Staphylococcus aureus SAOUHSC_00982, Isochorismate synthase

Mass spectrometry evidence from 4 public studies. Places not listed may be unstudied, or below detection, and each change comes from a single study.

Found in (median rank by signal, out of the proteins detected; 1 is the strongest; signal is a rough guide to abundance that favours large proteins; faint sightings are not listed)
* cultured cells: #900 of 1600 (3 studies, 860 to 1100)

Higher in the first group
* Staphylococcus aureus USA300 JE2 strains grown in Mueller-Hinton broth; monensin-resistant mutant 2 vs susceptible parent strain: 1.4× (n=2)
* Staphylococcus aureus USA300 JE2 strains grown in Mueller-Hinton broth; monensin-resistant mutant 3 vs susceptible parent strain: 1.3× (n=2)
* Staphylococcus aureus USA300 JE2 strains grown in Mueller-Hinton broth; monensin-resistant mutant 4 vs susceptible parent strain: 1.3× (n=2)